## Signal peptidase complex subunit 1 (EGM_10597), Macaca fascicularis [G7NZV3]

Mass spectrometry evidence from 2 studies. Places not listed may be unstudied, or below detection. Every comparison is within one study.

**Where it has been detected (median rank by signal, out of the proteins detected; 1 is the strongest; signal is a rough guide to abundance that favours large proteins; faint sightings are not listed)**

* cerebral cortex — no. 2400 of 5300 (1 study)
* spinal cord — no. 2600 of 5200 (1 study)
* liver — no. 2700 of 4300 (1 study)